# Hordeum vulgare Uncharacterized protein (A0A287L247)

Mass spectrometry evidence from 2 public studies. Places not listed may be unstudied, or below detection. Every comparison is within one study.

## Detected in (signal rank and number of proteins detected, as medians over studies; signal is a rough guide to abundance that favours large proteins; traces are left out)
  shoot  #190 of 1800 (1 study)
  root  #270 of 1900 (1 study)
  root tip  #1900 of 3900 (1 study)

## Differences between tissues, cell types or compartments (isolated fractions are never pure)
  Hordeum vulgare; shoot vs root, untreated: 1.5× higher (n=3)